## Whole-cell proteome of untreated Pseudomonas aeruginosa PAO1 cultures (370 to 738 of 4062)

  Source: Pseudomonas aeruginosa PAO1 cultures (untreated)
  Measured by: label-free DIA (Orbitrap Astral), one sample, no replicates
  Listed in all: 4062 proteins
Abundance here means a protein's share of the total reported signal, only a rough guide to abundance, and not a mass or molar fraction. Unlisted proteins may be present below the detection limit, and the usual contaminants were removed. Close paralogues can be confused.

gcvP1 (Glycine dehydrogenase (decarboxylating) 1): 0.066%; PA0959 (HIT domain-containing protein): 0.066%; bdhA (3-hydroxybutyrate dehydrogenase): 0.066%; PA5313 (Probable pyridoxal-dependent aminotransferase): 0.066%; aruG (Arginine N-succinyltransferase subunit beta): 0.066%; nosZ (Nitrous-oxide reductase): 0.065%; dapB (4-hydroxy-tetrahydrodipicolinate reductase): 0.065%; purL (Phosphoribosylformylglycinamidine synthase): 0.065%; PA5381 (Uncharacterized protein): 0.065%; aspC (Aspartate aminotransferase): 0.065%; ccoP1 (Cbb3-type cytochrome c oxidase subunit): 0.065%; fur (Ferric uptake regulation protein): 0.064%; PA3440 (SMc04008-like domain-containing protein): 0.064%; putA (Bifunctional protein PutA): 0.064%; PA0446 (CoA transferase): 0.064%; algC (Phosphomannomutase/phosphoglucomutase): 0.064%; PA3017 (Universal stress protein): 0.064%; fabV (Enoyl-[acyl-carrier-protein] reductase [NADH]): 0.063%; pilN (Type IV pilus inner membrane component PilN): 0.063%; dhcB (3-oxoadipate CoA-transferase): 0.063%; secY (Protein translocase subunit SecY): 0.063%; secB (Protein-export protein SecB): 0.063%; PA2330 (Acyl-CoA dehydrogenase/oxidase N-terminal domain-containing protein): 0.063%; hutU (Urocanate hydratase): 0.063%; PA4372 (Imelysin-like domain-containing protein): 0.063%; PA0506 (3-methylmercaptopropionyl-CoA dehydrogenase): 0.062%; fadB (Fatty acid oxidation complex subunit alpha): 0.062%; PA4913 (Amino acid binding protein): 0.062%.
rne (Ribonuclease E): 0.062%; metF (Methylenetetrahydrofolate reductase): 0.062%; PA3031 (Lipoprotein YgdI/YgdR-like SH3-like domain-containing protein): 0.062%; lecA (PA-I galactophilic lectin): 0.062%; oprC (Copper transport outer membrane porin OprC): 0.062%; PA3691 (DUF4398 domain-containing protein): 0.062%; prs (Ribose-phosphate pyrophosphokinase): 0.061%; dadA1 (D-amino acid dehydrogenase 1): 0.061%; PA4611 (DUF465 domain-containing protein): 0.061%; cspD (Cold shock-like protein CspD): 0.061%; PA5146 (AsmA domain-containing protein): 0.06%; PA0329 (UPF0339 protein PA0329): 0.06%; mqo2 (Probable malate:quinone oxidoreductase 2): 0.06%; accA (Acetyl-coenzyme A carboxylase carboxyl transferase subunit alpha): 0.06%; fabD (Malonyl CoA-acyl carrier protein transacylase): 0.059%; napB (Periplasmic nitrate reductase, electron transfer subunit): 0.059%; gyrA (DNA gyrase subunit A): 0.059%; purC (Phosphoribosylaminoimidazole-succinocarboxamide synthase): 0.059%; PA3236 (Probable glycine betaine-binding protein): 0.059%; PA3417 (Pyruvate dehydrogenase E1 component subunit alpha): 0.059%; iscS (Cysteine desulfurase IscS): 0.059%; rmlA (Glucose-1-phosphate thymidylyltransferase): 0.059%; PA2980 (UPF0434 protein PA2980): 0.058%; PA4199 (3-methylmercaptopropionyl-CoA dehydrogenase): 0.058%; atpG (ATP synthase gamma chain): 0.058%; PA1458 (Chemotaxis protein CheA): 0.058%; opgG (Glucans biosynthesis protein G): 0.058%; PA4453 (Toluene tolerance protein): 0.058%.
tssC1 (Type VI secretion system sheath protein TssC1): 0.058%; PA4701 (Aminoglycoside phosphotransferase domain-containing protein): 0.058%; rmf (Ribosome modulation factor): 0.057%; atpE (ATP synthase subunit c): 0.057%; gcvH1 (Glycine cleavage system H protein 1): 0.057%; bcp (thioredoxin-dependent peroxiredoxin): 0.057%; PA3801 (Ancillary SecYEG translocon subunit): 0.057%; PA4333 (Fumarate hydratase class I): 0.057%; pslE (PslE): 0.056%; PA0399 (Cysteine synthase B): 0.056%; recA (Protein RecA): 0.056%; fadD1 (Long-chain-fatty-acid--CoA ligase): 0.056%; PA4632 (Peptidase M48 domain-containing protein): 0.056%; lptE (LPS-assembly lipoprotein LptE): 0.055%; PA2776 (FAD dependent oxidoreductase domain-containing protein): 0.055%; rpmD (Large ribosomal subunit protein uL30): 0.055%; PA5231 (Probable ATP-binding/permease fusion ABC transporter): 0.055%; PA3450 (Probable antioxidant protein): 0.055%; sdhC (Succinate dehydrogenase cytochrome b556 subunit): 0.054%; PA0400 (Probable cystathionine gamma-lyase): 0.054%; spuF (Spermidine/putrescine import ATP-binding protein PotA): 0.054%; PA2854 (L,D-TPase catalytic domain-containing protein): 0.054%; hisG (ATP phosphoribosyltransferase): 0.054%; zipA (Cell division protein ZipA): 0.054%; rdgC (Recombination-associated protein RdgC): 0.054%; ppnP (Pyrimidine/purine nucleoside phosphorylase): 0.054%; nuoA2 (NADH-quinone oxidoreductase subunit A 2): 0.054%; PA4336 (DJ-1/PfpI domain-containing protein): 0.054%.
pepA (Cytosol aminopeptidase): 0.054%; PA0318 (Fumarylacetoacetase-like C-terminal domain-containing protein): 0.054%; PA2953 (Electron transfer flavoprotein-ubiquinone oxidoreductase): 0.053%; ppk (Polyphosphate kinase): 0.053%; glmM (Phosphoglucosamine mutase): 0.053%; ilvI (Acetolactate synthase): 0.053%; oxyR (OxyR): 0.053%; clpA (ATP-binding protease component ClpA): 0.053%; PA1341 (Amino acid ABC transporter membrane protein): 0.053%; atpB (ATP synthase subunit a): 0.053%; rmlB (dTDP-glucose 4,6-dehydratase): 0.053%; liuD (Biotin carboxylase): 0.052%; eco (Ecotin): 0.052%; cysS (Cysteine--tRNA ligase): 0.052%; amgR (DNA-binding dual transcriptional regulator OmpR): 0.052%; ileS (Isoleucine--tRNA ligase): 0.052%; hemL (Glutamate-1-semialdehyde 2,1-aminomutase): 0.052%; glyS (Glycine--tRNA ligase beta subunit): 0.052%; ppiC2 (Peptidyl-prolyl cis-trans isomerase C): 0.052%; prpD (2-methylcitrate dehydratase): 0.052%; PA2762 ((S)-ureidoglycine aminohydrolase cupin domain-containing protein): 0.051%; thrC (Threonine synthase): 0.051%; murC (UDP-N-acetylmuramate--L-alanine ligase): 0.051%; astB (N-succinylarginine dihydrolase): 0.051%; maiA (Maleylacetoacetate isomerase): 0.051%; nfuA (Fe/S biogenesis protein NfuA): 0.05%; prpB (2-methylisocitrate lyase): 0.05%; hitA (Ferric iron-binding periplasmic protein HitA): 0.05%.
PA0950 (Arsenate reductase): 0.05%; oprB (Porin B): 0.05%; PA3998 (UPF0250 protein PA3998): 0.05%; PA0943 (Dehydrogenase): 0.049%; PA2019 (Resistance-Nodulation-Cell Division (RND) multidrug efflux membrane fusion protein): 0.049%; secA (Protein translocase subunit SecA): 0.049%; maeA (NAD-dependent malic enzyme): 0.049%; cysB (Transcriptional regulator CysB): 0.048%; PA5134 (Probable carboxyl-terminal protease): 0.048%; PA3819 (Glycine zipper 2TM domain-containing protein): 0.048%; carB (Carbamoyl phosphate synthase large chain): 0.048%; acsA2 (Acetyl-coenzyme A synthetase 2): 0.048%; argG (Argininosuccinate synthase): 0.048%; accB (Biotin carboxyl carrier protein of acetyl-CoA carboxylase): 0.048%; PA3416 (2-oxoisovalerate dehydrogenase subunit beta): 0.048%; tal (Transaldolase): 0.048%; rplM (Large ribosomal subunit protein uL13): 0.048%; nrdA (Ribonucleoside-diphosphate reductase): 0.048%; pssA (CDP-diacylglycerol--serine O-phosphatidyltransferase): 0.047%; lon (Lon protease): 0.047%; infA (Translation initiation factor IF-1): 0.047%; roxR (RoxR): 0.047%; pheA (Bifunctional chorismate mutase/prephenate dehydratase): 0.047%; PA0388 (DUF4426 domain-containing protein): 0.047%; PA1293 (Strictosidine synthase conserved region domain-containing protein): 0.047%; PA3356 (GS catalytic domain-containing protein): 0.046%; fabY (Beta-ketoacyl-[acyl-carrier-protein] synthase FabY): 0.046%; thrS (Threonine--tRNA ligase): 0.046%.
rhlE (ATP-dependent RNA helicase RhlE): 0.046%; pheS (Phenylalanine--tRNA ligase alpha subunit): 0.046%; PA4500 (Dipeptide-binding protein): 0.046%; PA3729 (Flotillin family protein): 0.046%; PA0449 (HotDog ACOT-type domain-containing protein): 0.046%; rbsR (Ribose operon repressor RbsR): 0.046%; PA3199 (YrdC-like domain-containing protein): 0.046%; ppk2 (GDP-polyphosphate phosphotransferase): 0.046%; fusB (Elongation factor G 2): 0.046%; pilJ (Protein PilJ): 0.046%; pyrR (Bifunctional protein PyrR): 0.046%; PA3022 (MOSC domain-containing protein): 0.046%; G3XCV6: 0.046%; mcpN (Methyl-accepting chemotaxis protein McpN): 0.045%; PA2523 (Probable two-component response regulator): 0.045%; dadX (Alanine racemase, catabolic): 0.045%; ftsZ (Cell division protein FtsZ): 0.045%; PA3613 (Xylulose 5-phosphate/Fructose 6-phosphate phosphoketolase N-terminal domain-containing protein): 0.045%; PA4753 (Probable RNA-binding protein PA4753): 0.045%; vfr (cAMP-activated global transcriptional regulator Vfr): 0.045%; nuoI (NADH-quinone oxidoreductase subunit I): 0.045%; PA3038 (Probable porin): 0.045%; trmL (tRNA (cytidine(34)-2'-O)-methyltransferase): 0.045%; asd (Aspartate-semialdehyde dehydrogenase): 0.045%; cysD (Sulfate adenylyltransferase subunit 2): 0.045%; panB2 (3-methyl-2-oxobutanoate hydroxymethyltransferase 2): 0.045%; lptH (Lipopolysaccharide export system protein LptH): 0.045%; PA0020 (LysM domain-containing protein): 0.044%.
PA3852 (GST N-terminal domain-containing protein): 0.044%; PA1076 (Acetyl-CoA carboxylase alpha subunit): 0.044%; PA2167 (DUF3182 family protein): 0.044%; yidC (Membrane protein insertase YidC): 0.044%; pepP (Xaa-Pro aminopeptidase): 0.044%; pfpI (Protease PfpI): 0.044%; mexG (DoxX family protein): 0.044%; purF (Amidophosphoribosyltransferase): 0.044%; PA2116 (Putative hydro-lyase PA2116): 0.044%; PA0833 (OmpA-like domain-containing protein): 0.044%; opr86 (Outer membrane protein assembly factor BamA): 0.044%; aprE (Alkaline protease secretion protein AprE): 0.044%; mutS (DNA mismatch repair protein MutS): 0.044%; iscU (Iron-sulfur cluster assembly scaffold protein IscU): 0.044%; pxpA2 (5-oxoprolinase subunit A 2): 0.044%; PA0660 (Uncharacterized protein): 0.043%; ftsA (Cell division protein FtsA): 0.043%; astA (Arginine N-succinyltransferase subunit alpha): 0.043%; nuoE (NADH-quinone oxidoreductase subunit E): 0.043%; lptD (LPS-assembly protein LptD): 0.043%; rpsT (Small ribosomal subunit protein bS20): 0.043%; bamE (Outer membrane protein assembly factor BamE): 0.043%; serS (Serine--tRNA ligase): 0.043%; PA0794 (aconitate hydratase): 0.043%; ptsN (Nitrogen regulatory protein): 0.043%; gltX (Glutamate--tRNA ligase): 0.043%; crc (Catabolite repression control protein): 0.043%; PA3859 (Carboxylesterase): 0.042%.
PA4400 (8-oxo-dGTP diphosphatase): 0.042%; PA3804 (HTH cro/C1-type domain-containing protein): 0.042%; nuoF (NADH-quinone oxidoreductase subunit F): 0.042%; ubiE (Ubiquinone/menaquinone biosynthesis C-methyltransferase UbiE): 0.042%; murE (UDP-N-acetylmuramoyl-L-alanyl-D-glutamate--2,6-diaminopimelate ligase): 0.042%; PA1202 (Probable hydrolase): 0.042%; clpX (ATP-dependent Clp protease ATP-binding subunit ClpX): 0.042%; fumC1 (Fumarate hydratase class II 1): 0.042%; tssB1 (Type VI secretion system sheath protein TssB1): 0.042%; PA3481 (Iron-sulfur cluster carrier protein): 0.042%; braG (High-affinity branched-chain amino acid transport ATP-binding protein BraG): 0.042%; glyQ (Glycine--tRNA ligase alpha subunit): 0.042%; pchF (Pyochelin synthetase PchF): 0.042%; nadE (NH(3)-dependent NAD(+) synthetase): 0.042%; PA0314 (L-cysteine transporter of ABC system FliY): 0.041%; PA5005 (Probable carbamoyl transferase): 0.041%; PA2765 (Dyp-type peroxidase C-terminal domain-containing protein): 0.041%; ispG (4-hydroxy-3-methylbut-2-en-1-yl diphosphate synthase (flavodoxin)): 0.041%; bauC (Malonate-semialdehyde dehydrogenase): 0.041%; panC (Pantothenate synthetase): 0.041%; PA1122 (Probable peptide deformylase): 0.041%; PA0856 (DUF2059 domain-containing protein): 0.041%; PA4434 (Protein tas): 0.041%; nqrA (Na(+)-translocating NADH-quinone reductase subunit A): 0.041%; PA5076 (Probable binding protein component of ABC transporter): 0.041%; PA3250 (ABC transporter substrate-binding protein): 0.041%; ribH (6,7-dimethyl-8-ribityllumazine synthase): 0.041%; bamD (Outer membrane protein assembly factor BamD): 0.041%.
PA1243 (histidine kinase): 0.041%; pslD (PslD): 0.04%; PA1768 (Retropepsin-like aspartic endopeptidase domain-containing protein): 0.04%; liuA (Isovaleryl-CoA dehydrogenase, mitochondrial): 0.04%; PA2770 (Uncharacterized isomerase PA2770): 0.04%; alaS (Alanine--tRNA ligase): 0.04%; PA4015 (MaoC-like domain-containing protein): 0.04%; imm2 (Pyocin-S2 immunity protein): 0.04%; PA0587 (UPF0229 protein PA0587): 0.04%; ccoQ1 (Cytochrome c oxidase, cbb3-type, CcoQ subunit): 0.04%; hisS (Histidine--tRNA ligase): 0.04%; prc (Periplasmic tail-specific protease): 0.04%; hchA (Protein/nucleic acid deglycase HchA): 0.04%; PA4133 (cytochrome-c oxidase): 0.039%; coaD (Phosphopantetheine adenylyltransferase): 0.039%; speC (ornithine decarboxylase): 0.039%; gyrB (DNA gyrase subunit B): 0.039%; phuT (Periplasmic binding protein): 0.039%; PA3628 (S-formylglutathione hydrolase): 0.039%; PA4061 (Thioredoxin): 0.039%; ldcA (Lysine decarboxylase LdcA): 0.039%; pslB (Alginate biosynthesis protein AlgA): 0.039%; secF (Protein translocase subunit SecF): 0.039%; PA0478 (Probable N-acetyltransferase): 0.039%; liuB (Methylcrotonyl-CoA carboxylase, beta-subunit): 0.039%; upp (Uracil phosphoribosyltransferase): 0.038%; rbsK (Ribokinase): 0.038%; dxs (1-deoxy-D-xylulose-5-phosphate synthase): 0.038%.
polA (DNA polymerase I): 0.038%; pheT (Phenylalanine--tRNA ligase beta subunit): 0.038%; PA4676 (Carbonic anhydrase): 0.038%; lhpD (Delta(1)-pyrroline-2-carboxylate/Delta(1)-piperideine-2-carboxylate reductase): 0.038%; PA3208 (Putative NAD(P)H nitroreductase): 0.038%; gor (Glutathione reductase): 0.038%; PA0537 (LemA family protein): 0.038%; PA1767 (Inactive transglutaminase fused to 7 transmembrane helices): 0.038%; hisA (1-(5-phosphoribosyl)-5-[(5-phosphoribosylamino)methylideneamino] imidazole-4-carboxamide isomerase): 0.038%; PA1344 (Probable short-chain dehydrogenase): 0.037%; typA (Large ribosomal subunit assembly factor BipA): 0.037%; pilM (Type IV pilus inner membrane component PilM): 0.037%; htpX (Protease HtpX): 0.037%; ftsH (ATP-dependent zinc metalloprotease FtsH): 0.037%; dapF (Diaminopimelate epimerase): 0.037%; mtnD (Acireductone dioxygenase): 0.037%; sdhD (Succinate dehydrogenase hydrophobic membrane anchor subunit): 0.037%; ltaE (Low specificity L-threonine aldolase): 0.037%; nuoC (NADH-quinone oxidoreductase subunit C/D): 0.037%; nqrF (Na(+)-translocating NADH-quinone reductase subunit F): 0.037%; pilP (Type IV pilus inner membrane component PilP): 0.037%; qor (Quinone oxidoreductase): 0.037%; tolR (Tol-Pal system protein TolR): 0.037%; PA5494 (DUF2782 domain-containing protein): 0.037%; fleQ (Transcriptional regulator FleQ): 0.037%; PA3731 (PspA/IM30 family protein): 0.037%; putP (Sodium/proline symporter): 0.037%; carA (Carbamoyl phosphate synthase small chain): 0.037%.
PA5305 (DUF1318 domain-containing protein): 0.036%; PA1746 (Macro domain-containing protein): 0.036%; PA2707 (AAA+ ATPase domain-containing protein): 0.036%; PA5507 (Isochorismatase-like domain-containing protein): 0.036%; PA4317 (Transmembrane protein): 0.036%; PA5229 (EVE domain-containing protein): 0.036%; pilQ (Fimbrial assembly protein PilQ): 0.036%; PA0659 (DUF805 domain-containing protein): 0.036%; nagZ (Beta-hexosaminidase): 0.036%; PA5037 (SPOR domain-containing protein): 0.036%; PA3205 (LTXXQ domain protein): 0.036%; cheY (Chemotaxis protein CheY): 0.036%; PA3795 (Probable oxidoreductase): 0.036%; PA5396 (Membrane dipeptidase): 0.036%; PA4180 (Probable acetolactate synthase large subunit): 0.036%; PA1166 (Dienelactone hydrolase domain-containing protein): 0.036%; PA5436 (Biotin carboxylase): 0.035%; leuA (2-isopropylmalate synthase): 0.035%; PA0473 (Probable glutathione S-transferase): 0.035%; napA (Periplasmic nitrate reductase): 0.035%; PA2504 (Immunity protein Imm33 domain-containing protein): 0.035%; pchH (ABC transporter): 0.035%; pilT (Type IV pilus retractation ATPase PilT): 0.035%; PA3568 (Uncharacterized protein PA3568): 0.035%; rph (Ribonuclease PH): 0.035%; gpmI (2,3-bisphosphoglycerate-independent phosphoglycerate mutase): 0.035%; anr (Transcriptional activator protein anr): 0.035%; PA0055 (DUF1993 domain-containing protein): 0.035%.
glmU (Bifunctional protein GlmU): 0.035%; trpC (Indole-3-glycerol phosphate synthase): 0.035%; PA5232 (Multidrug resistance protein MdtA-like alpha-helical hairpin domain-containing protein): 0.035%; pctB (Methyl-accepting chemotaxis protein PctB): 0.034%; PA4090 (DUF2218 domain-containing protein): 0.034%; lepB (Signal peptidase I): 0.034%; PA4423 (Penicillin-binding protein activator): 0.034%; PA4717 (Neutral zinc metallopeptidase): 0.034%; cspA (Major cold shock protein CspA): 0.034%; cysNC (Bifunctional enzyme CysN/CysC): 0.034%; senC (SenC): 0.034%; PA3295 (Probable HIT family protein): 0.034%; PA0586 (SpoVR family protein): 0.034%; ibpA (Heat-shock protein IbpA): 0.034%; PA5176 (Nudix hydrolase domain-containing protein): 0.034%; PA4362 (Saccharopine dehydrogenase NADP binding domain-containing protein): 0.034%; tyrS2 (Tyrosine--tRNA ligase 2): 0.034%; aspP (ADP-ribose pyrophosphatase): 0.033%; metY (Homocysteine synthase): 0.033%; PA4699 (Uncharacterized protein): 0.033%; bioA (Adenosylmethionine-8-amino-7-oxononanoate aminotransferase): 0.033%; PA4461 (Lipopolysaccharide export system ATP-binding protein LptB): 0.033%; phuR (Heme/hemoglobin uptake outer membrane receptor PhuR): 0.033%; serC (Phosphoserine aminotransferase): 0.033%; PA4322 (AAA+ ATPase domain-containing protein): 0.033%; PA2018 (Efflux pump membrane transporter): 0.033%; PA2983 (Probable tolQ-type transport protein): 0.033%; ppiD (Periplasmic chaperone PpiD): 0.033%.
phzF1 (Trans-2,3-dihydro-3-hydroxyanthranilate isomerase): 0.033%; dsbC (Thiol:disulfide interchange protein): 0.033%; PA5130 (Rhodanese domain-containing protein): 0.033%; rmlD (dTDP-4-dehydrorhamnose reductase): 0.033%; ychF (Ribosome-binding ATPase YchF): 0.033%; PA1533 (Nucleoid-associated protein PA1533): 0.033%; PA3329 (Phthiocerol/phthiodiolone dimycocerosyl transferase): 0.033%; PA3042 (Uncharacterized protein): 0.033%; pchG (Pyochelin biosynthetic protein PchG): 0.033%; kdsA (2-dehydro-3-deoxyphosphooctonate aldolase): 0.033%; PA4465 (Nucleotide-binding protein PA4465): 0.032%; PA0317 (D-2-hydroxyglutarate dehydrogenase): 0.032%; argE (Acetylornithine deacetylase): 0.032%; ptsP (phosphoenolpyruvate--protein phosphotransferase): 0.032%; PA0793 (2-methylaconitate cis-trans isomerase PrpF): 0.032%; ackA (Acetate kinase): 0.032%; PA0553 (Uncharacterized protein): 0.032%; PA2004 (GntP family permease): 0.032%; PA4308 (AAA+ ATPase domain-containing protein): 0.032%; gshB (Glutathione synthetase): 0.032%; cc4 (Cytochrome c4): 0.032%; braF (High-affinity branched-chain amino acid transport ATP-binding protein BraF): 0.032%; leuB (3-isopropylmalate dehydrogenase): 0.032%; ilvD (Dihydroxy-acid dehydratase): 0.032%; fabA (3-hydroxydecanoyl-[acyl-carrier-protein] dehydratase): 0.032%; cysE (serine O-acetyltransferase): 0.032%; ruvA (Holliday junction branch migration complex subunit RuvA): 0.032%; sseA (Probable 3-mercaptopyruvate sulfurtransferase): 0.032%.
mraZ (Transcriptional regulator MraZ): 0.032%; PA1287 (Glutathione peroxidase): 0.032%; purH (Bifunctional purine biosynthesis protein PurH): 0.032%; purD (Phosphoribosylamine--glycine ligase): 0.032%; gcvP2 (Glycine dehydrogenase (decarboxylating) 2): 0.032%.